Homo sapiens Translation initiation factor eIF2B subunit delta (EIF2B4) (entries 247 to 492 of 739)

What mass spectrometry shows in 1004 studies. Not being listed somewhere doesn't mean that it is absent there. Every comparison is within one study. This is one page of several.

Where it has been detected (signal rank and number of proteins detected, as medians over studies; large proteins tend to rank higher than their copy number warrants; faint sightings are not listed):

- A375 cells; #2100 of 5900 (12 studies, middle half 1900 to 2300)
- Huh7 xenograft tumor (Homo sapiens with Mus musculus); #1800 of 4400 (1 study)
- EOL-1 cells; #2100 of 5900 (1 study)
- cholangiocytes; #2400 of 7500 (1 study)
- P12-ICHIKAWA cells; #1600 of 3300 (1 study)
- hepatic stellate cells; #2200 of 6400 (1 study)
- UPMM3 cells; #1600 of 3200 (1 study)
- gingival fibroblasts (Homo sapiens with Human alphaherpesvirus 1); #2000 of 5200 (1 study)
- dermal microvascular endothelial cells; #2300 of 6700 (2 studies, 2000 to 2600)
- gastric cancer cell lines; #2400 of 7500 (1 study)
- endothelial colony forming cells; #2500 of 8300 (1 study)
- iPSC-derived neural cells; #2500 of 8300 (1 study)
- KYSE-270 cells; #2500 of 8300 (1 study)
- SIG-M5 cells; #2100 of 5800 (1 study)
- BE(2)-C cells; #2000 of 5400 (2 studies, 1800 to 2300)
- NCI-H292 cells; #2100 of 6000 (1 study)
- ovarian clear cell carcinoma cells; #2200 of 6100 (1 study)
- glioblastoma cells; #2200 of 6400 (5 studies, 1200 to 2500)
- OVCAR-3 cells; #2600 of 8700 (2 studies, 2200 to 3000)
- retinal pigment epithelium; #2400 of 7100 (1 study)
- lung tumor; #1900 of 4700 (5 studies, 1700 to 3600)
- HUVEC; #2300 of 6500 (5 studies, 1800 to 2800)
- dental pulp stem cells; #1800 of 4400 (1 study)
- blood outgrowth endothelial cells; #2600 of 8300 (1 study)
- liver endothelial cells; #2600 of 8400 (1 study)
- HEK293A cells; #1900 of 4400 (1 study)
- HFF-1 cells (Homo sapiens with Human betaherpesvirus 5); #2000 of 5100 (1 study)
- neural stem cells; #2600 of 8400 (2 studies, 1900 to 3200)
- oral squamous cell carcinoma; #1900 of 4600 (1 study)
- MOLT-4 cells; #2100 of 5600 (2 studies, 1700 to 2500)
- U251 cells; #2100 of 5400 (3 studies, 1700 to 2100)
- imBMEP-A cells; #1700 of 3500 (1 study)
- aortic endothelial cells; #2200 of 6100 (2 studies, 2200 to 2300)
- NB4 cells; #2200 of 6000 (1 study)
- H441 cells; #2500 of 7700 (2 studies, 2000 to 3000)
- KG-1a cells; #2200 of 6000 (1 study)
- A549 cells (Homo sapiens with Human adenovirus C serotype 5); #2100 of 5600 (1 study)
- differentiated neurons; #1600 of 3200 (1 study)
- epidermis of skin equivalent; #1700 of 3700 (1 study)
- BT-549 cells; #2400 of 7000 (3 studies, 2200 to 2700)
- synovial fibroblasts; #2200 of 6000 (1 study)
- iPSC-derived cortical neurons; #2100 of 5500 (2 studies, 1400 to 2800)
- AMO-1 cells; #2100 of 5300 (1 study)
- DKFZ-BT66 cells; #2100 of 5700 (1 study)
- giant cell tumor of bone cells; #2400 of 7000 (1 study)
- NCI-H1975 cells; #2100 of 5500 (2 studies, 1500 to 2700)
- T47D cells; #2000 of 5200 (6 studies, 1400 to 2800)
- HFF-1 cells; #2100 of 5400 (3 studies, 1900 to 2400)
- SNU-C5 cells (Homo sapiens with Escherichia coli); #2700 of 9100 (1 study)
- Mono-Mac-6 cells; #2200 of 6000 (1 study)
- A1847 cells; #1900 of 4400 (1 study)
- A549 cells; #2300 of 6500 (24 studies, middle half 1900 to 2800)
- NCI-H2030 cells; #2300 of 6500 (2 studies, 1700 to 2900)
- SK-OV-3 cells; #1900 of 4400 (4 studies, 830 to 2200)
- VL-17A cells; #2200 of 6100 (1 study)
- HFFF2 cells; #2400 of 6700 (1 study)
- meibomian gland carcinoma cells; #1800 of 3800 (1 study)
- LP-1 cells; #2600 of 8100 (1 study)
- MM.1S cells; #2200 of 5600 (8 studies, middle half 1900 to 2400)
- leukemic stem/progenitor cells; #2600 of 7800 (1 study)
- EGI-1 cells; #2200 of 5800 (1 study)
- double-positive cells; #2200 of 5800 (1 study)
- iPSC-derived dopaminergic neurons; #2700 of 8800 (1 study)
- pericytes (Homo sapiens with Human immunodeficiency virus 1 with Severe acute respiratory syndrome coronavirus 2); #2300 of 6500 (1 study)
- NCI-H660 cells; #2800 of 9500 (1 study)
- midbrain organoids; #2300 of 6300 (1 study)
- osteoblasts; #2400 of 7100 (1 study)
- HPB-ALL cells; #1700 of 3200 (1 study)
- pericytes (Homo sapiens with Severe acute respiratory syndrome coronavirus 2); #2300 of 6500 (1 study)
- WPMY-1 cells; #1600 of 3100 (1 study)
- MM6 cells; #2200 of 5900 (1 study)
- HD-MB03 cells; #1900 of 4300 (2 studies, 1700 to 2100)
- liver spheroids; #2300 of 5900 (1 study)
- CD8+ CAR-T cells; #2300 of 6400 (1 study)
- MCF-7 cells; #2300 of 5900 (23 studies, middle half 1900 to 2500)
- RS4;11 cells; #2200 of 5800 (1 study)
- AML cells; #2300 of 5800 (4 studies, 1300 to 3900)
- A-498 cells; #2500 of 7400 (1 study)
- Calu-3 cells; #2500 of 7400 (2 studies, 2400 to 2700)
- sperm; #2100 of 5000 (5 studies, 1200 to 2700)
- neurons; #2200 of 5800 (1 study)
- mesangial cells; #2400 of 6800 (1 study)
- PLB-985 cells; #2300 of 5900 (1 study)
- mobilized peripheral blood CD34+ cells; #2700 of 8300 (1 study)
- kidney tubules; #2100 of 5000 (1 study)
- ME-1 cells; #2300 of 5800 (1 study)
- esophagus; #2300 of 5800 (3 studies, 2000 to 2600)
- PEER cells; #1700 of 3400 (1 study)
- TIG-3 cells; #2400 of 6700 (1 study)
- head and neck squamous cell carcinoma tumor; #2900 of 9200 (1 study)
- iPSC-derived cardiac cells; #2500 of 6800 (1 study)
- iPSC-derived neuronal cells; #2600 of 7600 (1 study)
- LS180 cells; #3100 of 11000 (1 study)
- OCI cells; #1600 of 2900 (1 study)
- exocrine pancreas parenchyma; #1500 of 2500 (1 study)
- A549 cells (Homo sapiens with Influenza A virus); #2500 of 7100 (4 studies, 1600 to 2900)
- OCI-AML5 cells; #2300 of 5900 (1 study)
- Ewing sarcoma xenograft tumors (Homo sapiens with Mus musculus); #2200 of 5600 (1 study)
- iPS cells; #2500 of 7100 (2 studies, 2400 to 2700)
- hTERT-BJ-5ta fibroblasts; #1400 of 2300 (1 study)
- trophectoderm stem cells; #1600 of 3000 (1 study)
- SW1990 cells; #2500 of 7000 (1 study)
- SCC61 cells; #1700 of 3300 (1 study)
- pancreatic islets; #2100 of 4700 (3 studies, 1600 to 2100)
- Huh7 cells (Homo sapiens with SARS coronavirus); #2400 of 6500 (1 study)
- BxPC-3 cells; #1800 of 3400 (2 studies, 1700 to 1800)
- A549-hACE2 cells (Homo sapiens with Severe acute respiratory syndrome coronavirus 2); #2500 of 6700 (1 study)
- Capan-2 cells; #2100 of 4900 (1 study)
- SNU-C5 cells; #2700 of 8000 (1 study)
- MD55A3 cells; #2700 of 7700 (1 study)
- 1BR3-hTERT cells; #2600 of 7400 (1 study)
- skin; #2100 of 4700 (5 studies, 1200 to 3100)
- CCRF-CEM cells; #1800 of 3600 (1 study)
- colon goblet cells; #2500 of 6800 (1 study)
- HEK293 Flp-In cells; #2800 of 8400 (1 study)
- ARPE-19 cells; #2500 of 6600 (2 studies, 2200 to 2700)
- SK-MEL-2 cells; #2700 of 8000 (1 study)
- OCI-AML3 cells; #2200 of 5100 (2 studies)
- Ishikawa cells; #2200 of 5400 (2 studies, 2100 to 2400)
- dermal fibroblasts; #2200 of 5300 (8 studies, middle half 1600 to 2400)
- MDA-MB-231-LM2 cells; #2300 of 5600 (1 study)
- peripheral blood leukemia cells; #2300 of 5600 (3 studies, 2100 to 2400)
- AsPC-1 cells; #2200 of 5300 (2 studies, 1800 to 2700)
- diffuse intrinsic pontine glioma cells; #1600 of 2600 (1 study)
- ChiPS4 cells; #1900 of 3900 (1 study)
- LN-18 cells; #1500 of 2300 (1 study)
- skeletal muscle myotubes; #1800 of 3400 (2 studies, 1700 to 1900)
- 143B cells; #2100 of 4500 (1 study)
- vertebra bone marrow; #2300 of 5400 (1 study)
- iPSC-derived macrophages; #2300 of 5300 (3 studies, 1800 to 3300)
- valve interstitial cells; #2700 of 7600 (1 study)
- SUP-T1 cells; #1700 of 3100 (1 study)
- cancer cell lines; #2600 of 6900 (2 studies, 2400 to 2800)
- SU.86.86 cells; #2800 of 7900 (1 study)
- SCC13 cells; #2000 of 4400 (1 study)
- A549-hACE2 cells; #2500 of 6700 (1 study)
- platelets; #1800 of 3500 (2 studies, 1300 to 2400)
- JSQ-3 cells; #1800 of 3300 (1 study)
- breast; #2500 of 6600 (2 studies, 1800 to 3300)
- granulosa cells; #2100 of 4600 (3 studies, 1800 to 2700)
- OPM-2 cells; #2800 of 8100 (1 study)
- patient-derived glioblastoma cells; #2000 of 4100 (1 study)
- HPAC cells; #2500 of 6100 (1 study)
- MKN cells; #1500 of 2200 (1 study)
- MDA-MB-415 cells; #2000 of 4000 (1 study)
- tumor pericytes; #2300 of 5600 (1 study)
- HepAD38 cells; #2100 of 4400 (1 study)
- ACH-3P cells; #1600 of 2600 (1 study)
- cancer-associated fibroblasts; #2600 of 6700 (2 studies, 2200 to 3000)
- LN-229 cells; #1700 of 2900 (1 study)
- iPSC-derived astrocytes; #2600 of 6900 (3 studies, 2100 to 3200)
- IMR-90 cells; #2700 of 7500 (1 study)
- NUGC cells; #1500 of 2200 (1 study)
- HCT-15 cells; #2300 of 5400 (1 study)
- RD cells (Homo sapiens with Enterovirus A71); #1600 of 2600 (1 study)
- honeycomb cyst airway; #1900 of 3500 (1 study)
- neuroblastoma cells; #2000 of 3800 (1 study)
- T cells; #2200 of 4800 (4 studies, 1900 to 2300)
- LM2 cells; #2800 of 7400 (1 study)
- iPSC-derived cardiomyocytes; #2500 of 6300 (4 studies, 1500 to 2900)
- THP-1 cells (Homo sapiens with Mycobacterium marinum); #1800 of 3100 (1 study)
- left ventricle; #2500 of 6200 (3 studies, 2200 to 3300)
- skin fibroblasts; #2100 of 4500 (6 studies, 870 to 3700)
- kidney cortex; #1900 of 3600 (2 studies, 530 to 3300)
- N/TERT keratinocytes; #2200 of 4700 (1 study)
- RERF-LC-KJ cells; #1800 of 3300 (1 study)
- HT-1080 cells; #2300 of 5000 (5 studies, 1800 to 3200)
- mammary epithelial and breast cancer cell lines; #2100 of 4300 (1 study)
- A431 cells; #2900 of 7900 (3 studies, 1800 to 4400)
- kidney tubulointerstitium; #2700 of 6800 (1 study)
- hippocampal graft (Homo sapiens with Mus musculus); #2800 of 7600 (1 study)
- A549 cells (Homo sapiens with Influenza B virus); #2400 of 5300 (1 study)
- ovarian tumor; #2800 of 7300 (3 studies, 1800 to 2800)
- heart left ventricle; #2700 of 6800 (2 studies, 2400 to 3000)
- podocytes; #1800 of 2900 (1 study)
- HCT116 cells; #2500 of 5700 (26 studies, middle half 1800 to 2900)
- monocytes (Homo sapiens with Zika virus); #1800 of 2800 (1 study)
- HUVEC-CS cells; #2500 of 5900 (1 study)
- bone marrow mesenchymal stem cells; #2400 of 5500 (2 studies, 2400 to 2500)
- cardiac fibroblasts; #2100 of 3900 (1 study)
- monocytes; #1900 of 3400 (2 studies, 1700 to 2200)
- PL-21 cells; #2500 of 5700 (1 study)
- Flp-In 293 cells; #2900 of 7700 (1 study)
- synovial membrane; #2800 of 7000 (1 study)
- HFFF-TERT fibroblasts; #2800 of 6900 (2 studies, 2100 to 3500)
- colorectal cancer organoids; #2700 of 6300 (2 studies, 2500 to 2800)
- LOUCY cells; #2000 of 3600 (1 study)
- induced hepatocytes; #2600 of 5900 (1 study)
- OVCAR-8 cells; #2700 of 6300 (2 studies, 2600 to 2800)
- colon; #2200 of 4400 (3 studies, 1400 to 3400)
- iPSC-derived endothelial cells; #2800 of 6700 (1 study)
- cerebral organoids; #2600 of 6100 (7 studies, 2100 to 3500)
- olfactory neuroepithelial cells; #1800 of 2900 (1 study)
- hepatocyte spheroids; #1900 of 3200 (3 studies, 1200 to 2000)
- ovarian carcinoma; #2300 of 4400 (1 study)
- kidney; #2500 of 5200 (2 studies, 2000 to 2900)
- OV231 cells; #2900 of 7200 (1 study)
- Caco-2 cells (Homo sapiens with Severe acute respiratory syndrome coronavirus 2); #2400 of 5100 (4 studies, 1800 to 3200)
- fibroblasts (Homo sapiens with Murine respirovirus); #2900 of 7300 (1 study)
- trophoblast stem cells; #2500 of 5200 (2 studies, 2000 to 3000)
- small airway; #1800 of 2600 (1 study)
- nasal epithelium ALI culture; #2300 of 4300 (1 study)
- SKM-1 cells; #2700 of 6000 (1 study)
- peripheral blood AML blasts; #2600 of 5500 (1 study)
- A431/CCKBR cells; #2000 of 3500 (1 study)
- metastatic pancreatic ductal adenocarcinoma tumor; #2900 of 7000 (1 study)
- ABC-1 cells; #2000 of 3300 (1 study)
- cultured breast cell line; #2900 of 6900 (1 study)
- myoblasts (Homo sapiens with Zika virus); #2000 of 3300 (1 study)
- HFFF-TERT fibroblasts (Homo sapiens with Vaccinia virus); #2900 of 6900 (2 studies, 2100 to 3600)
- H226 cells; #1900 of 3100 (1 study)
- SQ20B cells; #2000 of 3200 (1 study)
- DU145 cells; #2700 of 6200 (2 studies, 2400 to 3100)
- SD-1 cells; #2600 of 5700 (1 study)
- KM12 cells; #2600 of 5500 (2 studies)
- MUTZ-3 cells; #2200 of 4200 (1 study)
- low-grade serous ovarian cancer cells; #2000 of 3400 (1 study)
- AC16 cells (Homo sapiens with Severe acute respiratory syndrome coronavirus 2); #2300 of 4400 (1 study)
- liver metastasis; #2900 of 7000 (1 study)
- coronary artery endothelial cells; #2400 of 4700 (3 studies, 1800 to 2800)
- pancreatic stellate cells; #2300 of 4200 (1 study)
- SeAx cells; #2100 of 3500 (1 study)
- SiHa cells (Homo sapiens with Human papillomavirus type 16); #2200 of 3900 (1 study)
- brainstem organoids; #1900 of 3000 (1 study)
- AC16 cells; #2800 of 6500 (2 studies, 2700 to 2900)
- naive pluripotent stem cells; #2300 of 4300 (1 study)
- pancreatic tumor; #3200 of 8200 (2 studies, 3100 to 3300)
- bronchial epithelial cells; #2600 of 5500 (1 study)
- SNU-387 cells; #2800 of 6300 (2 studies, 2400 to 3300)
- NCI-H23 cells; #2600 of 5400 (2 studies, 1600 to 3600)
- monocyte-derived macrophages; #2700 of 5700 (4 studies, 2400 to 2800)
- Burkitt lymphoma tumor; #2500 of 4900 (1 study)
- nasal epithelium ALI culture (Homo sapiens with Severe acute respiratory syndrome coronavirus 2); #2300 of 4300 (1 study)
- low-grade serous ovarian carcinoma cell lines; #2600 of 5500 (1 study)
- KGN cells; #2300 of 4200 (2 studies, 2200 to 2400)
- Expi293F cells; #2100 of 3400 (1 study)
- keratinocytes; #2300 of 4200 (5 studies, 2000 to 2900)
- glioblastoma tumor; #2000 of 3100 (1 study)
- brain; #2700 of 5700 (2 studies, 2600 to 2800)
- KMS-34 cells; #2400 of 4700 (1 study)
- LS174T cells; #2800 of 6000 (1 study)
- pancreatic neuroendocrine neoplasm; #3000 of 7000 (1 study)
- proximal tubular epithelial cells; #2800 of 6400 (1 study)
- BT-20 cells; #2800 of 6000 (2 studies, 2700 to 2900)
- stem cell-derived cardiomyocyte aggregates; #2200 of 4000 (1 study)
- myoblasts; #2100 of 3400 (1 study)